== Succinate dehydrogenase [ubiquinone] flavoprotein subunit, mitochondrial (SDHA), Felis catus ==

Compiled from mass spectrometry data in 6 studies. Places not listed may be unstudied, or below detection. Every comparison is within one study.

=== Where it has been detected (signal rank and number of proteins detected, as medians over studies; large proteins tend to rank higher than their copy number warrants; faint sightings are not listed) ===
- renal cortex — rank 110 of 2600 (1 study)
- renal medulla — rank 120 of 2400 (1 study)
- heart — rank 65 of 530 (1 study)
- brain — rank 280 of 1300 (1 study)
- skeletal muscle — rank 590 of 2100 (1 study)
- oocytes — rank 820 of 3200 (1 study)

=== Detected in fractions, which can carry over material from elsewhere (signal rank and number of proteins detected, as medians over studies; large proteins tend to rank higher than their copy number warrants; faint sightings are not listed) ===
- kidney, amyloid fibril extract — rank 82 of 390 (1 study)